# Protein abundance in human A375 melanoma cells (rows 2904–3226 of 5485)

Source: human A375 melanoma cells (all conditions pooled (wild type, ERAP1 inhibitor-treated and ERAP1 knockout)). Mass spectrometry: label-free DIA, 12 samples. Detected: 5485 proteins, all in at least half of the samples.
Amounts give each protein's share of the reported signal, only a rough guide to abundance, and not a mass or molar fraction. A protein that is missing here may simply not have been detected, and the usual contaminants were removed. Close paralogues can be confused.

2904. CADM4 Cell adhesion molecule 4 [Q8NFZ8] | 29 ppm
2905. OSGEP tRNA N6-adenosine threonylcarbamoyltransferase [Q9NPF4] | 29 ppm
2906. RPS19BP1 Active regulator of SIRT1 [Q86WX3] | 29 ppm
2907. ITGA2 Integrin alpha-2 [P17301] | 29 ppm
2908. CAVIN3 Caveolae-associated protein 3 [Q969G5] | 28 ppm
2909. SLFN5 Schlafen family member 5 [Q08AF3] | 28 ppm
2910. TBC1D13 TBC1 domain family member 13 [Q9NVG8] | 28 ppm
2911. FAM210A Protein FAM210A [Q96ND0] | 28 ppm
2912. SF3B5 Splicing factor 3B subunit 5 [Q9BWJ5] | 28 ppm
2913. COG1 Conserved oligomeric Golgi complex subunit 1 [Q8WTW3] | 28 ppm
2914. OGFOD1 Prolyl 3-hydroxylase OGFOD1 [Q8N543] | 28 ppm
2915. RHEB GTP-binding protein Rheb [Q15382] | 28 ppm
2916. LARP7 La-related protein 7 [Q4G0J3] | 28 ppm
2917. NUP62 Nuclear pore glycoprotein p62 [P37198] | 28 ppm, found in 11 of 12
2918. PTPN12 Tyrosine-protein phosphatase non-receptor type 12 [Q05209] | 28 ppm
2919. MZT2B Mitotic-spindle organizing protein 2B [Q6NZ67] | 28 ppm
2920. GEMIN6 Gem-associated protein 6 [Q8WXD5] | 28 ppm
2921. SUPV3L1 ATP-dependent RNA helicase SUPV3L1, mitochondrial [Q8IYB8] | 28 ppm
2922. ATF1 Cyclic AMP-dependent transcription factor ATF-1 [P18846] | 28 ppm
2923. DDX41 Probable ATP-dependent RNA helicase DDX41 [Q9UJV9] | 28 ppm
2924. PPP1R10 Serine/threonine-protein phosphatase 1 regulatory subunit 10 [Q96QC0] | 28 ppm
2925. HLA-DPA1 HLA class II histocompatibility antigen, DP alpha 1 chain [P20036] | 28 ppm
2926. THUMPD3 tRNA (guanine(6)-N(2))-methyltransferase THUMP3 [Q9BV44] | 28 ppm
2927. ENDOD1 Endonuclease domain-containing 1 protein [O94919] | 28 ppm
2928. PPCS Phosphopantothenate--cysteine ligase [Q9HAB8] | 28 ppm
2929. TBC1D10B TBC1 domain family member 10B [Q4KMP7] | 28 ppm
2930. RFK Riboflavin kinase [Q969G6] | 28 ppm
2931. POM121C Nuclear envelope pore membrane protein POM 121C [A8CG34] | 28 ppm
2932. FMNL2 Formin-like protein 2 [Q96PY5] | 28 ppm
2933. TRMT61A tRNA (adenine(58)-N(1))-methyltransferase catalytic subunit TRMT61A [Q96FX7] | 28 ppm
2934. SNIP1 Smad nuclear-interacting protein 1 [Q8TAD8] | 28 ppm
2935. MRC2 C-type mannose receptor 2 [Q9UBG0] | 28 ppm
2936. PPP6R3 Serine/threonine-protein phosphatase 6 regulatory subunit 3 [Q5H9R7] | 28 ppm
2937. NELFCD Negative elongation factor C/D [Q8IXH7] | 28 ppm
2938. YIF1B Protein YIF1B [Q5BJH7] | 28 ppm
2939. FN3KRP Ketosamine-3-kinase [Q9HA64] | 28 ppm
2940. RTF2 Replication termination factor 2 [Q9BY42] | 28 ppm
2941. ZFAND1 AN1-type zinc finger protein 1 [Q8TCF1] | 28 ppm
2942. VMP1 Vacuole membrane protein 1 [Q96GC9] | 28 ppm
2943. PHC2 Polyhomeotic-like protein 2 [Q8IXK0] | 28 ppm
2944. ATE1 Arginyl-tRNA--protein transferase 1 [O95260] | 28 ppm
2945. TSPY8 Testis-specific Y-encoded protein 8 [P0CW00] | 28 ppm, found in 10 of 12
2946. BSCL2 Seipin [Q96G97] | 28 ppm
2947. DUSP12 Dual specificity protein phosphatase 12 [Q9UNI6] | 28 ppm
2948. ASPSCR1 Tether containing UBX domain for GLUT4 [Q9BZE9] | 28 ppm
2949. RBMXL1 RNA binding motif protein, X-linked-like-1 [Q96E39] | 28 ppm
2950. METTL3 N(6)-adenosine-methyltransferase catalytic subunit METTL3 [Q86U44] | 28 ppm
2951. EXOC4 Exocyst complex component 4 [Q96A65] | 28 ppm
2952. NDUFAF7 Protein arginine methyltransferase NDUFAF7, mitochondrial [Q7L592] | 28 ppm
2953. CUL4B Cullin-4B [Q13620] | 28 ppm
2954. LAMTOR2 Ragulator complex protein LAMTOR2 [Q9Y2Q5] | 28 ppm
2955. PARP4 Protein mono-ADP-ribosyltransferase PARP4 [Q9UKK3] | 28 ppm
2956. NXT1 NTF2-related export protein 1 [Q9UKK6] | 28 ppm
2957. GBF1 Golgi-specific brefeldin A-resistance guanine nucleotide exchange factor 1 [Q92538] | 28 ppm
2958. MRRF Ribosome-recycling factor, mitochondrial [Q96E11] | 28 ppm
2959. RAB3GAP2 Rab3 GTPase-activating protein non-catalytic subunit [Q9H2M9] | 28 ppm
2960. MRM3 rRNA methyltransferase 3, mitochondrial [Q9HC36] | 28 ppm
2961. FNDC3A Fibronectin type-III domain-containing protein 3A [Q9Y2H6] | 28 ppm
2962. SRBD1 S1 RNA-binding domain-containing protein 1 [Q8N5C6] | 28 ppm, found in 9 of 12
2963. TASOR Protein TASOR [Q9UK61] | 28 ppm
2964. CHD1L Chromodomain-helicase-DNA-binding protein 1-like [Q86WJ1] | 28 ppm
2965. RRAGA Ras-related GTP-binding protein A [Q7L523] | 28 ppm
2966. IAH1 Isoamyl acetate-hydrolyzing esterase 1 homolog [Q2TAA2] | 28 ppm
2967. EMC8 ER membrane protein complex subunit 8 [O43402] | 28 ppm
2968. RNF2 E3 ubiquitin-protein ligase RING2 [Q99496] | 28 ppm
2969. GOLGA4 Golgin subfamily A member 4 [Q13439] | 28 ppm
2970. EXOC2 Exocyst complex component 2 [Q96KP1] | 27 ppm
2971. SCRN2 Secernin-2 [Q96FV2] | 27 ppm
2972. OGT UDP-N-acetylglucosamine--peptide N-acetylglucosaminyltransferase 110 kDa subunit [O15294] | 27 ppm
2973. NUDCD3 NudC domain-containing protein 3 [Q8IVD9] | 27 ppm
2974. VPS36 Vacuolar protein-sorting-associated protein 36 [Q86VN1] | 27 ppm
2975. PPP1R9B Neurabin-2 [Q96SB3] | 27 ppm
2976. POLR1E DNA-directed RNA polymerase I subunit RPA49 [Q9GZS1] | 27 ppm
2977. TMEM245 Transmembrane protein 245 [Q9H330] | 27 ppm
2978. CCDC51 Mitochondrial potassium channel [Q96ER9] | 27 ppm
2979. ARMT1 Damage-control phosphatase ARMT1 [Q9H993] | 27 ppm
2980. MRPL49 Large ribosomal subunit protein mL49 [Q13405] | 27 ppm
2981. MARK2 Serine/threonine-protein kinase MARK2 [Q7KZI7] | 27 ppm
2982. RBMS1 RNA-binding motif, single-stranded-interacting protein 1 [P29558] | 27 ppm
2983. LAMTOR5 Ragulator complex protein LAMTOR5 [O43504] | 27 ppm, found in 11 of 12
2984. DCTN3 Dynactin subunit 3 [O75935] | 27 ppm
2985. MRPS14 Small ribosomal subunit protein uS14m [O60783] | 27 ppm
2986. FKBP11 Peptidyl-prolyl cis-trans isomerase FKBP11 [Q9NYL4] | 27 ppm
2987. IPO8 Importin-8 [O15397] | 27 ppm
2988. VPS52 Vacuolar protein sorting-associated protein 52 homolog [Q8N1B4] | 27 ppm
2989. CD2AP CD2-associated protein [Q9Y5K6] | 27 ppm
2990. RRP7A Ribosomal RNA-processing protein 7 homolog A [Q9Y3A4] | 27 ppm
2991. PPP4R3B Serine/threonine-protein phosphatase 4 regulatory subunit 3B [Q5MIZ7] | 27 ppm
2992. HIGD2A HIG1 domain family member 2A, mitochondrial [Q9BW72] | 27 ppm, found in 10 of 12
2993. AAMP Angio-associated migratory cell protein [Q13685] | 27 ppm
2994. GEMIN4 Gem-associated protein 4 [P57678] | 27 ppm
2995. GOLGA2 Golgin subfamily A member 2 [Q08379] | 27 ppm
2996. UBQLN1 Ubiquilin-1 [Q9UMX0] | 27 ppm
2997. ANK3 Ankyrin-3 [Q12955] | 27 ppm
2998. TRIP6 Thyroid receptor-interacting protein 6 [Q15654] | 27 ppm
2999. OSBPL9 Oxysterol-binding protein-related protein 9 [Q96SU4] | 27 ppm
3000. ITGA1 Integrin alpha-1 [P56199] | 27 ppm
3001. TMEM30A Cell cycle control protein 50A [Q9NV96] | 27 ppm
3002. AGO2 Protein argonaute-2 [Q9UKV8] | 27 ppm
3003. TCAF2 TRPM8 channel-associated factor 2 [A6NFQ2] | 27 ppm
3004. EPS15L1 Epidermal growth factor receptor substrate 15-like 1 [Q9UBC2] | 27 ppm
3005. PSMB9 Proteasome subunit beta type-9 [P28065] | 27 ppm
3006. ARPC1A Actin-related protein 2/3 complex subunit 1A [Q92747] | 27 ppm
3007. VAMP7 Vesicle-associated membrane protein 7 [P51809] | 27 ppm
3008. SYVN1 E3 ubiquitin-protein ligase synoviolin [Q86TM6] | 27 ppm
3009. POU2F1 POU domain, class 2, transcription factor 1 [P14859] | 27 ppm
3010. IRF2BP2 Interferon regulatory factor 2-binding protein 2 [Q7Z5L9] | 27 ppm
3011. FLOT2 Flotillin-2 [Q14254] | 27 ppm
3012. VPS26B Vacuolar protein sorting-associated protein 26B [Q4G0F5] | 27 ppm
3013. IFI35 Interferon-induced 35 kDa protein [P80217] | 27 ppm
3014. NFIB Nuclear factor 1 B-type [O00712] | 27 ppm
3015. BDH2 Dehydrogenase/reductase SDR family member 6 [Q9BUT1] | 27 ppm
3016. GALK2 N-acetylgalactosamine kinase [Q01415] | 27 ppm
3017. UTP25 U3 small nucleolar RNA-associated protein 25 homolog [Q68CQ4] | 27 ppm
3018. STAT2 Signal transducer and activator of transcription 2 [P52630] | 27 ppm, found in 11 of 12
3019. FAHD1 Oxaloacetate tautomerase FAHD1, mitochondrial [Q6P587] | 27 ppm, found in 11 of 12
3020. PTK2 Focal adhesion kinase 1 [Q05397] | 27 ppm
3021. RNF20 E3 ubiquitin-protein ligase BRE1A [Q5VTR2] | 27 ppm
3022. CORO7 Coronin-7 [P57737] | 27 ppm
3023. ME1 NADP-dependent malic enzyme [P48163] | 27 ppm
3024. DDX51 ATP-dependent RNA helicase DDX51 [Q8N8A6] | 27 ppm
3025. ARHGAP5 Rho GTPase-activating protein 5 [Q13017] | 27 ppm
3026. PPFIA1 Liprin-alpha-1 [Q13136] | 26 ppm
3027. Q6ZSR9 Uncharacterized protein FLJ45252 | 26 ppm
3028. SPOUT1 28S rRNA (uridine-N(3))-methyltransferase [Q5T280] | 26 ppm
3029. CCDC137 Coiled-coil domain-containing protein 137 [Q6PK04] | 26 ppm
3030. PNPLA6 Patatin-like phospholipase domain-containing protein 6 [Q8IY17] | 26 ppm
3031. EARS2 Nondiscriminating glutamyl-tRNA synthetase EARS2, mitochondrial [Q5JPH6] | 26 ppm
3032. CDCP1 CUB domain-containing protein 1 [Q9H5V8] | 26 ppm, found in 8 of 12
3033. WDR70 WD repeat-containing protein 70 [Q9NW82] | 26 ppm
3034. MBNL2 Muscleblind-like protein 2 [Q5VZF2] | 26 ppm, found in 9 of 12
3035. RNASEH2B Ribonuclease H2 subunit B [Q5TBB1] | 26 ppm
3036. AMACR Alpha-methylacyl-CoA racemase [Q9UHK6] | 26 ppm
3037. NDUFA6 NADH dehydrogenase [ubiquinone] 1 alpha subcomplex subunit 6 [P56556] | 26 ppm, found in 11 of 12
3038. AAGAB Alpha- and gamma-adaptin-binding protein p34 [Q6PD74] | 26 ppm
3039. SH3PXD2B SH3 and PX domain-containing protein 2B [A1X283] | 26 ppm
3040. EIF1AD Probable RNA-binding protein EIF1AD [Q8N9N8] | 26 ppm
3041. SDF2L1 Stromal cell-derived factor 2-like protein 1 [Q9HCN8] | 26 ppm
3042. UBE2E3 Ubiquitin-conjugating enzyme E2 E3 [Q969T4] | 26 ppm
3043. NRAS GTPase NRas [P01111] | 26 ppm
3044. CDS2 Phosphatidate cytidylyltransferase 2 [O95674] | 26 ppm
3045. PPP1R18 Phostensin [Q6NYC8] | 26 ppm
3046. OPA1 Dynamin-like GTPase OPA1, mitochondrial [O60313] | 26 ppm
3047. WTAP Pre-mRNA-splicing regulator WTAP [Q15007] | 26 ppm
3048. STX6 Syntaxin-6 [O43752] | 26 ppm
3049. TMEM256 Transmembrane protein 256 [Q8N2U0] | 26 ppm
3050. TERF2 Telomeric repeat-binding factor 2 [Q15554] | 26 ppm
3051. ALDH1L2 Mitochondrial 10-formyltetrahydrofolate dehydrogenase [Q3SY69] | 26 ppm
3052. CTPS2 CTP synthase 2 [Q9NRF8] | 26 ppm
3053. ODR4 Protein odr-4 homolog [Q5SWX8] | 26 ppm
3054. HAUS6 HAUS augmin-like complex subunit 6 [Q7Z4H7] | 26 ppm
3055. SNX4 Sorting nexin-4 [O95219] | 26 ppm
3056. ACSL1 Long-chain-fatty-acid--CoA ligase 1 [P33121] | 26 ppm
3057. TGOLN2 Trans-Golgi network integral membrane protein 2 [O43493] | 26 ppm
3058. CTSF Cathepsin F [Q9UBX1] | 26 ppm
3059. TRIOBP TRIO and F-actin-binding protein [Q9H2D6] | 26 ppm
3060. ANKRD28 Serine/threonine-protein phosphatase 6 regulatory ankyrin repeat subunit A [O15084] | 26 ppm
3061. RPP30 Ribonuclease P protein subunit p30 [P78346] | 26 ppm
3062. DHX38 Pre-mRNA-splicing factor ATP-dependent RNA helicase PRP16 [Q92620] | 26 ppm
3063. RFC1 Replication factor C subunit 1 [P35251] | 26 ppm
3064. ZNF330 Zinc finger protein 330 [Q9Y3S2] | 26 ppm
3065. STAM Signal transducing adapter molecule 1 [Q92783] | 26 ppm
3066. SLC12A2 Solute carrier family 12 member 2 [P55011] | 26 ppm
3067. OSBPL10 Oxysterol-binding protein-related protein 10 [Q9BXB5] | 26 ppm
3068. MRPS30 Large ribosomal subunit protein mL65 [Q9NP92] | 26 ppm
3069. NDUFAF5 Arginine-hydroxylase NDUFAF5, mitochondrial [Q5TEU4] | 26 ppm, found in 10 of 12
3070. SEC14L2 SEC14-like protein 2 [O76054] | 26 ppm
3071. UBE2S Ubiquitin-conjugating enzyme E2 S [Q16763] | 26 ppm, found in 10 of 12
3072. SCD Stearoyl-CoA desaturase [O00767] | 26 ppm
3073. TFCP2 Alpha-globin transcription factor CP2 [Q12800] | 26 ppm
3074. MRPL19 Large ribosomal subunit protein bL19m [P49406] | 26 ppm
3075. IRF3 Interferon regulatory factor 3 [Q14653] | 26 ppm
3076. ERC1 ELKS/Rab6-interacting/CAST family member 1 [Q8IUD2] | 25 ppm
3077. CC2D1B Coiled-coil and C2 domain-containing protein 1B [Q5T0F9] | 25 ppm
3078. IRAK1 Interleukin-1 receptor-associated kinase 1 [P51617] | 25 ppm
3079. ZNF428 Zinc finger protein 428 [Q96B54] | 25 ppm
3080. ACSF3 Malonate--CoA ligase ACSF3, mitochondrial [Q4G176] | 25 ppm
3081. RRM2 Ribonucleoside-diphosphate reductase subunit M2 [P31350] | 25 ppm
3082. MRPL55 Large ribosomal subunit protein mL55 [Q7Z7F7] | 25 ppm
3083. AP1S2 AP-1 complex subunit sigma-2 [P56377] | 25 ppm
3084. DCAF1 DDB1- and CUL4-associated factor 1 [Q9Y4B6] | 25 ppm
3085. NR2C2AP Nuclear receptor 2C2-associated protein [Q86WQ0] | 25 ppm
3086. UTP11 Probable U3 small nucleolar RNA-associated protein 11 [Q9Y3A2] | 25 ppm
3087. RNF113A E3 ubiquitin-protein ligase RNF113A [O15541] | 25 ppm
3088. PRRX1 Paired mesoderm homeobox protein 1 [P54821] | 25 ppm
3089. LMCD1 LIM and cysteine-rich domains protein 1 [Q9NZU5] | 25 ppm
3090. TXNRD2 Thioredoxin reductase 2, mitochondrial [Q9NNW7] | 25 ppm
3091. ACP2 Lysosomal acid phosphatase [P11117] | 25 ppm
3092. TNS3 Tensin-3 [Q68CZ2] | 25 ppm
3093. HAPLN1 Hyaluronan and proteoglycan link protein 1 [P10915] | 25 ppm
3094. GADD45GIP1 Large ribosomal subunit protein mL64 [Q8TAE8] | 25 ppm
3095. DNA2 DNA replication ATP-dependent helicase/nuclease DNA2 [P51530] | 25 ppm, found in 9 of 12
3096. NABP1 SOSS complex subunit B2 [Q96AH0] | 25 ppm
3097. SARM1 NAD(+) hydrolase SARM1 [Q6SZW1] | 25 ppm
3098. TMEM147 BOS complex subunit TMEM147 [Q9BVK8] | 25 ppm
3099. CPD Carboxypeptidase D [O75976] | 25 ppm
3100. NUP58 Nucleoporin p58/p45 [Q9BVL2] | 25 ppm
3101. PPP2R5E Serine/threonine-protein phosphatase 2A 56 kDa regulatory subunit epsilon isoform [Q16537] | 25 ppm
3102. COG8 Conserved oligomeric Golgi complex subunit 8 [Q96MW5] | 25 ppm, found in 11 of 12
3103. NTSR2 Neurotensin receptor type 2 [O95665] | 25 ppm, found in 9 of 12
3104. ABCF3 ATP-binding cassette sub-family F member 3 [Q9NUQ8] | 25 ppm
3105. LPCAT1 Lysophosphatidylcholine acyltransferase 1 [Q8NF37] | 25 ppm
3106. NDC1 Nucleoporin NDC1 [Q9BTX1] | 25 ppm
3107. DNAJB6 DnaJ homolog subfamily B member 6 [O75190] | 25 ppm
3108. DHX37 Probable ATP-dependent RNA helicase DHX37 [Q8IY37] | 25 ppm
3109. NDUFB8 NADH dehydrogenase [ubiquinone] 1 beta subcomplex subunit 8, mitochondrial [O95169] | 25 ppm
3110. VPS33A Vacuolar protein sorting-associated protein 33A [Q96AX1] | 25 ppm
3111. PARVA Alpha-parvin [Q9NVD7] | 25 ppm
3112. NHSL1 NHS-like protein 1 [Q5SYE7] | 25 ppm
3113. RRM2B Ribonucleoside-diphosphate reductase subunit M2 B [Q7LG56] | 25 ppm, found in 11 of 12
3114. BRD3 Bromodomain-containing protein 3 [Q15059] | 25 ppm
3115. EMC10 ER membrane protein complex subunit 10 [Q5UCC4] | 25 ppm, found in 9 of 12
3116. BCAP29 B-cell receptor-associated protein 29 [Q9UHQ4] | 25 ppm, found in 10 of 12
3117. ZMYM4 Zinc finger MYM-type protein 4 [Q5VZL5] | 25 ppm
3118. NIPSNAP3A Protein NipSnap homolog 3A [Q9UFN0] | 25 ppm
3119. PRKCA Protein kinase C alpha type [P17252] | 25 ppm
3120. ARHGAP17 Rho GTPase-activating protein 17 [Q68EM7] | 25 ppm
3121. GAK Cyclin-G-associated kinase [O14976] | 25 ppm
3122. PEX14 Peroxisomal membrane protein PEX14 [O75381] | 25 ppm
3123. RNASEH2C Ribonuclease H2 subunit C [Q8TDP1] | 25 ppm
3124. RBM34 RNA-binding protein 34 [P42696] | 25 ppm
3125. FBXL18 F-box/LRR-repeat protein 18 [Q96ME1] | 25 ppm
3126. TMX2 Thioredoxin-related transmembrane protein 2 [Q9Y320] | 25 ppm
3127. PALS2 Protein PALS2 [Q9NZW5] | 25 ppm
3128. MRPL30 Large ribosomal subunit protein uL30m [Q8TCC3] | 25 ppm, found in 11 of 12
3129. TMEM106B Transmembrane protein 106B [Q9NUM4] | 25 ppm
3130. USP24 Ubiquitin carboxyl-terminal hydrolase 24 [Q9UPU5] | 25 ppm
3131. DTX3L E3 ubiquitin-protein ligase DTX3L [Q8TDB6] | 25 ppm
3132. CD276 CD276 antigen [Q5ZPR3] | 25 ppm
3133. OSBPL3 Oxysterol-binding protein-related protein 3 [Q9H4L5] | 25 ppm
3134. RCC1L RCC1-like G exchanging factor-like protein [Q96I51] | 25 ppm
3135. LSS Lanosterol synthase [P48449] | 25 ppm
3136. PKN2 Serine/threonine-protein kinase N2 [Q16513] | 25 ppm
3137. RNASEH2A Ribonuclease H2 subunit A [O75792] | 24 ppm
3138. DHRS7 Dehydrogenase/reductase SDR family member 7 [Q9Y394] | 24 ppm
3139. RHOT1 Mitochondrial Rho GTPase 1 [Q8IXI2] | 24 ppm
3140. CMSS1 Protein CMSS1 [Q9BQ75] | 24 ppm
3141. DYNC1LI2 Cytoplasmic dynein 1 light intermediate chain 2 [O43237] | 24 ppm
3142. PPP1R8 Nuclear inhibitor of protein phosphatase 1 [Q12972] | 24 ppm
3143. MPHOSPH6 M-phase phosphoprotein 6 [Q99547] | 24 ppm
3144. EIF2AK4 eIF-2-alpha kinase GCN2 [Q9P2K8] | 24 ppm
3145. PNKP Bifunctional polynucleotide phosphatase/kinase [Q96T60] | 24 ppm
3146. UBAP2 Ubiquitin-associated protein 2 [Q5T6F2] | 24 ppm
3147. POGZ Pogo transposable element with ZNF domain [Q7Z3K3] | 24 ppm
3148. DNAAF5 Dynein axonemal assembly factor 5 [Q86Y56] | 24 ppm
3149. GDAP2 Ganglioside-induced differentiation-associated protein 2 [Q9NXN4] | 24 ppm, found in 11 of 12
3150. TIMM17B Mitochondrial import inner membrane translocase subunit Tim17-B [O60830] | 24 ppm
3151. PTGR3 Prostaglandin reductase 3 [Q8N4Q0] | 24 ppm
3152. INTS9 Integrator complex subunit 9 [Q9NV88] | 24 ppm
3153. CLASP1 CLIP-associating protein 1 [Q7Z460] | 24 ppm
3154. SMARCA1 SWI/SNF-related matrix-associated actin-dependent regulator of chromatin subfamily A member 1 [P28370] | 24 ppm
3155. ADAM10 Disintegrin and metalloproteinase domain-containing protein 10 [O14672] | 24 ppm
3156. PLPBP Pyridoxal phosphate homeostasis protein [O94903] | 24 ppm
3157. EXOC3 Exocyst complex component 3 [O60645] | 24 ppm
3158. COQ5 2-methoxy-6-polyprenyl-1,4-benzoquinol methylase, mitochondrial [Q5HYK3] | 24 ppm
3159. CDK7 Cyclin-dependent kinase 7 [P50613] | 24 ppm
3160. NELFB Negative elongation factor B [Q8WX92] | 24 ppm
3161. UTP23 rRNA-processing protein UTP23 homolog [Q9BRU9] | 24 ppm
3162. SCAF8 SR-related and CTD-associated factor 8 [Q9UPN6] | 24 ppm
3163. MIER1 Mesoderm induction early response protein 1 [Q8N108] | 24 ppm
3164. CCS Copper chaperone for superoxide dismutase [O14618] | 24 ppm
3165. FNDC3B Fibronectin type III domain-containing protein 3B [Q53EP0] | 24 ppm, found in 10 of 12
3166. MAD1L1 Mitotic spindle assembly checkpoint protein MAD1 [Q9Y6D9] | 24 ppm
3167. THG1L Probable tRNA(His) guanylyltransferase [Q9NWX6] | 24 ppm
3168. IRGQ Immunity-related GTPase family Q protein [Q8WZA9] | 24 ppm
3169. HIP1 Huntingtin-interacting protein 1 [O00291] | 24 ppm
3170. PEF1 Peflin [Q9UBV8] | 24 ppm
3171. SYTL5 Synaptotagmin-like protein 5 [Q8TDW5] | 24 ppm
3172. INPPL1 Phosphatidylinositol 3,4,5-trisphosphate 5-phosphatase 2 [O15357] | 24 ppm
3173. CDK5RAP1 Mitochondrial tRNA methylthiotransferase CDK5RAP1 [Q96SZ6] | 24 ppm, found in 6 of 12
3174. TIMMDC1 Complex I assembly factor TIMMDC1, mitochondrial [Q9NPL8] | 24 ppm
3175. ARHGAP35 Rho GTPase-activating protein 35 [Q9NRY4] | 24 ppm
3176. PAM16 Mitochondrial import inner membrane translocase subunit TIM16 [Q9Y3D7] | 24 ppm
3177. DHRS11 Dehydrogenase/reductase SDR family member 11 [Q6UWP2] | 24 ppm
3178. JMJD6 Bifunctional arginine demethylase and lysyl-hydroxylase JMJD6 [Q6NYC1] | 24 ppm
3179. METTL2B tRNA N(3)-cytidine methyltransferase METTL2B [Q6P1Q9] | 24 ppm
3180. DNAJC6 Auxilin [O75061] | 24 ppm
3181. TOX4 TOX high mobility group box family member 4 [O94842] | 24 ppm
3182. LSM14B Protein LSM14 homolog B [Q9BX40] | 24 ppm
3183. LPP Lipoma-preferred partner [Q93052] | 24 ppm
3184. CEP97 Centrosomal protein of 97 kDa [Q8IW35] | 24 ppm, found in 11 of 12
3185. MPHOSPH8 M-phase phosphoprotein 8 [Q99549] | 24 ppm
3186. DCAF8 DDB1- and CUL4-associated factor 8 [Q5TAQ9] | 24 ppm
3187. MRPL27 Large ribosomal subunit protein bL27m [Q9P0M9] | 24 ppm
3188. TRMT2A tRNA (uracil-5-)-methyltransferase homolog A [Q8IZ69] | 24 ppm
3189. SSH1 Protein phosphatase Slingshot homolog 1 [Q8WYL5] | 24 ppm
3190. DDX52 Probable ATP-dependent RNA helicase DDX52 [Q9Y2R4] | 24 ppm
3191. RUFY1 RUN and FYVE domain-containing protein 1 [Q96T51] | 24 ppm
3192. RABL6 Rab-like protein 6 [Q3YEC7] | 24 ppm
3193. ESF1 ESF1 homolog [Q9H501] | 24 ppm
3194. MAP7D1 MAP7 domain-containing protein 1 [Q3KQU3] | 24 ppm
3195. ABI2 Abl interactor 2 [Q9NYB9] | 24 ppm
3196. ARRB1 Beta-arrestin-1 [P49407] | 24 ppm
3197. NFXL1 NF-X1-type zinc finger protein NFXL1 [Q6ZNB6] | 24 ppm
3198. EMC3 ER membrane protein complex subunit 3 [Q9P0I2] | 24 ppm
3199. CHCHD4 Mitochondrial intermembrane space import and assembly protein 40 [Q8N4Q1] | 24 ppm, found in 11 of 12
3200. TRIP4 Activating signal cointegrator 1 [Q15650] | 24 ppm
3201. GTF3C4 General transcription factor 3C polypeptide 4 [Q9UKN8] | 24 ppm
3202. NCOR2 Nuclear receptor corepressor 2 [Q9Y618] | 23 ppm
3203. TSEN15 tRNA-splicing endonuclease subunit Sen15 [Q8WW01] | 23 ppm
3204. SMARCA2 SWI/SNF-related matrix-associated actin-dependent regulator of chromatin subfamily A member 2 [P51531] | 23 ppm
3205. C11orf68 UPF0696 protein C11orf68 [Q9H3H3] | 23 ppm
3206. DIP2B Disco-interacting protein 2 homolog B [Q9P265] | 23 ppm
3207. MRPL18 Large ribosomal subunit protein uL18m [Q9H0U6] | 23 ppm
3208. PFDN1 Prefoldin subunit 1 [O60925] | 23 ppm
3209. AFG2A ATPase family gene 2 protein homolog A [Q8NB90] | 23 ppm
3210. SNRNP27 U4/U6.U5 small nuclear ribonucleoprotein 27 kDa protein [Q8WVK2] | 23 ppm, found in 11 of 12
3211. HSD17B11 Estradiol 17-beta-dehydrogenase 11 [Q8NBQ5] | 23 ppm
3212. NFS1 Cysteine desulfurase [Q9Y697] | 23 ppm, found in 11 of 12
3213. STAG2 Cohesin subunit SA-2 [Q8N3U4] | 23 ppm
3214. CDC16 Cell division cycle protein 16 homolog [Q13042] | 23 ppm
3215. MCCC1 Methylcrotonoyl-CoA carboxylase subunit alpha, mitochondrial [Q96RQ3] | 23 ppm
3216. MYO18A Unconventional myosin-XVIIIa [Q92614] | 23 ppm
3217. UBL4A Ubiquitin-like protein 4A [P11441] | 23 ppm
3218. PTPRF Receptor-type tyrosine-protein phosphatase F [P10586] | 23 ppm, found in 11 of 12
3219. FMNL3 Formin-like protein 3 [Q8IVF7] | 23 ppm
3220. TM7SF3 Transmembrane 7 superfamily member 3 [Q9NS93] | 23 ppm, found in 10 of 12
3221. PAF1 RNA polymerase II-associated factor 1 homolog [Q8N7H5] | 23 ppm
3222. EIF2D Eukaryotic translation initiation factor 2D [P41214] | 23 ppm
3223. FAM114A2 Protein FAM114A2 [Q9NRY5] | 23 ppm
3224. OTULIN Ubiquitin thioesterase otulin [Q96BN8] | 23 ppm
3225. MYO5A Unconventional myosin-Va [Q9Y4I1] | 23 ppm
3226. WASHC4 WASH complex subunit 4 [Q2M389] | 23 ppm